Cdr2l, Cerebellar degeneration-related protein 2-like, Mus musculus

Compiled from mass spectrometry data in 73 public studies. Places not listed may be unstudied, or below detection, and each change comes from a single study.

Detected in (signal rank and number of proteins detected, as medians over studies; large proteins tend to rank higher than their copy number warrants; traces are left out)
• midbrain	no. 900 of 5100 (1 study)
• Neuro-2a cells	no. 2200 of 6900 (3 studies, 1900 to 2700)
• dorsal root ganglion	no. 2800 of 7900 (3 studies, 2500 to 2800)
• liver endothelial cells	no. 2100 of 4100 (1 study)
• LLC cells	no. 2500 of 5500 (1 study)
• B16-F10 cells	no. 3000 of 7400 (1 study)
• fibroblasts	no. 3200 of 7900 (1 study)
• primary neurons	no. 3900 of 9200 (1 study)
• B16 cells	no. 3000 of 5600 (1 study)
• bEnd.3 cells	no. 3000 of 5300 (2 studies, 2600 to 3300)
• neural stem cells	no. 3300 of 6500 (2 studies, 1500 to 5100)
• pericytes	no. 2900 of 5000 (1 study)
• fetal liver HSPCs	no. 2500 of 3800 (1 study)
• thalamus	no. 3800 of 8800 (1 study)
• cerebellum	no. 3300 of 6300 (4 studies, 2900 to 3600)
• sciatic nerve	no. 3400 of 6700 (4 studies, 2700 to 3800)
• liver sinusoidal endothelial cells	no. 3400 of 6500 (1 study)
• lung fibroblasts	no. 3600 of 7100 (1 study)
• spinal cord stem cell cultures	no. 3100 of 4900 (1 study)
• glomerulus	no. 3500 of 6300 (1 study)
• ML-1 cells	no. 3900 of 7100 (1 study)
• embryonic fibroblasts	no. 3900 of 6900 (8 studies, middle half 3700 to 4900)
• brain	no. 4300 of 8300 (5 studies, 3300 to 6500)
• E0771 cells	no. 3700 of 6000 (1 study)
• embryo head	no. 4200 of 7400 (1 study)
• CD8+ T cells	no. 4400 of 7700 (1 study)
• lung	no. 4400 of 7400 (6 studies, 3200 to 6000)
• cerebral cortex	no. 4200 of 6800 (2 studies, 3900 to 4400)
• C2C12 cells	no. 4300 of 7200 (1 study)
• small cell lung cancer cells	no. 3900 of 5700 (1 study)
• hippocampus	no. 4300 of 6700 (3 studies, 3400 to 4700)
• hepatoma cells	no. 4900 of 8600 (1 study)
• hypothalamus	no. 4400 of 6800 (2 studies)
• striatum	no. 4600 of 7200 (4 studies, 1300 to 6000)
• astrocytes	no. 4200 of 6100 (1 study)
• glomeruli	no. 5500 of 9700 (1 study)
• liver	no. 5300 of 8500 (2 studies, 4300 to 6300)
• MIN6 cells	no. 5200 of 8300 (1 study)
• cortical neurons	no. 5300 of 8600 (1 study)
• kidney	no. 6500 of 11000 (1 study)

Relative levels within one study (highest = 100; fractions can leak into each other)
• cerebellum 100, hippocampus 59, cerebral cortex 46
• brain 100, liver 41, kidney 38
• dorsal root ganglion 100, dorsal spinal cord 81, sciatic nerve 78
• cerebellum 100, tectum 80, striatum 55, septum 51, down to hippocampus 41

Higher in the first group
• DSS colitis day 10 vs healthy [decellularized extracellular matrix of colon from mice]: 2.8× (n=5)
• Ctu1 knockout vs control, both DMSO [mouse EPP2 pancreatic cancer cells with doxycycline-induced Cas9]: 1.6× (n=5)
• Elp3 knockout vs control, both DMSO [mouse EPP2 pancreatic cancer cells with doxycycline-induced Cas9]: 2.1× (n=5)
• Ctu1 knockout vs control, both with 50 nM rapamycin [mouse EPP2 pancreatic cancer cells with doxycycline-induced Cas9]: 2.2× (n=5)
• Elp3 knockout vs control, both with 50 nM rapamycin [mouse EPP2 pancreatic cancer cells with doxycycline-induced Cas9]: 2.1× (n=5)

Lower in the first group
• osmotic stress (sucrose 450 mosm/L, 24 h) vs control medium, both mock transfected [mouse embryonic fibroblast (MEF) cells]: 2.3× (n=5)
• osmotic stress (sucrose 450 mosm/L, 24 h) vs control medium, both Bpgm knockdown [mouse embryonic fibroblast (MEF) cells]: 3.6× (n=5)

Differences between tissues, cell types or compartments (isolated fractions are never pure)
• cerebellum vs frontal cortex [Mus musculus]: 2.2× higher (n=8)
• kidney vs brain [Mus musculus]: 2.7× lower (n=2)
• liver vs brain [Mus musculus]: 2.5× lower (n=2)

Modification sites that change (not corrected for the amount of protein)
• S179 phosphorylation (A2A6T1): Fgfr2 lacking exon 18 overexpression vs GFP [mouse NMuMG mammary epithelial cells stably expressing the indicated construct]: 1.6× higher (n=4)
• S180 phosphorylation (A2A6T1): HBSS starvation (1 h) vs fed DMEM, in ULK1-re-expressing cells [ULK1/ULK2 double knockout mouse embryonic fibroblasts]: 1.6× higher (n=5)
• S304+S308 phosphorylation (A2A6T1): TrkC D240A;D242A knock-in vs wild type [cortex of 4-6 week-old mice]: 1.5× higher (n=4)
• S393 phosphorylation (A2A6T1): HBSS starvation (1 h) vs fed DMEM, in ULK1-re-expressing cells [ULK1/ULK2 double knockout mouse embryonic fibroblasts]: 1.6× higher (n=5)
• S393 phosphorylation (A2A6T1): 32 °C vs 37 °C, both in 350 mOsm/l medium [quiescent primary lung fibroblasts from mice, grown to confluence in culture]: 3× lower (n=2)
• S407 phosphorylation (A2A6T1): HBSS starvation (1 h) vs fed DMEM, in ULK1-re-expressing cells [ULK1/ULK2 double knockout mouse embryonic fibroblasts]: 1.8× higher (n=5)
• S407 phosphorylation (A2A6T1): 450 mOsm/l medium vs 350 mOsm/l control, both at 37 °C [quiescent primary lung fibroblasts from mice, grown to confluence in culture]: 1.4× lower (n=2)